Title: Escherichia coli acuI – Probable acrylyl-CoA reductase AcuI

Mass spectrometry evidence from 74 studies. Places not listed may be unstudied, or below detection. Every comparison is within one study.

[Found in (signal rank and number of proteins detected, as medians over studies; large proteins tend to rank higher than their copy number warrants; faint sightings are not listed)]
biofilm: no. 340 of 2100 (2 studies, 300 to 380)
cultured cells (Escherichia coli with Piromyces finnis): no. 360 of 1600 (1 study)
adhered cells: no. 320 of 1000 (1 study)
cultured cells (Escherichia coli with Eggerthella lenta): no. 400 of 1300 (1 study)
cultured cells: no. 460 of 1600 (64 studies, middle half 370 to 610)
cultured cells (Escherichia coli with Escherichia phage hildybeyeler): no. 600 of 2400 (1 study)
cultured cells (Escherichia coli with Escherichia virus T7): no. 1100 of 2700 (1 study)
SNU-C5 cells (Homo sapiens with Escherichia coli): no. 6100 of 9100 (1 study)

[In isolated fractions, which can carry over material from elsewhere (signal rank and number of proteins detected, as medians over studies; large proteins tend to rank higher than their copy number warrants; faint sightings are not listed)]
cultured cells, soluble fraction: no. 360 of 2100 (1 study)
cultured cells, insoluble fraction: no. 580 of 2200 (1 study)

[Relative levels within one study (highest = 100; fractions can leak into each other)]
fractions of cultured cells: membrane vesicles, gradient fraction 8 100, membrane vesicles 95, membrane vesicles, gradient fraction 10 75, membrane vesicles, gradient fraction 7 73, down to membrane vesicles, gradient fraction 3 42
fractions of cultured cells: Tris-soluble fraction 100

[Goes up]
early stationary phase vs exponential phase [Escherichia coli K-12 DH5α cells grown in M9LB medium]: 1.5× (n=3)

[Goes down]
L31 deletion vs wild type [Escherichia coli K-12 MG1655 cells]: 1.6× (n=3)
dnaKJ deletion vs wild type [Escherichia coli MG1655 cells grown in LB]: 1.7× (n=2)
dnaKJ and lon deletion vs wild type [Escherichia coli MG1655 cells grown in LB]: 1.5× (n=2)
CP4-57 prophage deletion vs wild type, mid-log in LB [Escherichia coli BW25113 cultures]: 1.6× (n=3)
CP4-57 prophage deletion vs wild type, both with pMW118 vector [Escherichia coli BW25113 cultures carrying the pMW118 vector]: 1.6× (n=3)
periplasmic hGH production (Hbp signal peptide) vs empty vector [Escherichia coli W3110 Δrha cells carrying a rhamnose-inducible expression vector, grown in LB]: 2.2× (n=3)
periplasmic hGH production (OmpA signal peptide) vs empty vector [Escherichia coli W3110 Δrha cells carrying a rhamnose-inducible expression vector, grown in LB]: 1.9× (n=3)
aerobic vs anaerobic growth, wild type [Escherichia coli K-12 MG1655 cells grown in MOPS glucose minimal medium]: 2.2× (n=3)
90 min outgrowth vs stationary phase (0 min) [Escherichia coli K-12 cells growing in LB]: 3.1× (n=2)
nitroxoline-resistant mutant M10 vs wild type [Escherichia coli ATCC 25922 grown to early stationary phase in Mueller-Hinton broth]: 1.8× (n=4)
5x rnpA49 amplification vs rnpA49 parent, both at 40 C [Escherichia coli K-12 MG1655 cultures]: 1.3× (n=2)

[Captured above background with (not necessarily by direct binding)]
phosphohistidine analog probe pull-down vs methyl control probe pull-down [photoaffinity probe streptavidin pull-downs from Escherichia coli K-12 lysate]: 9.3× (n=3)

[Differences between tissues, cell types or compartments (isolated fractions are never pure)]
Tris/Triton X-100-soluble fraction vs Tris-soluble fraction [Escherichia coli K-12 MG1655 cells grown in LB to early stationary phase]: quantified only in Tris-soluble (n=3)
outer membrane vesicles vs parent whole bacteria [Escherichia coli cultured cells]: 3× lower (n=3)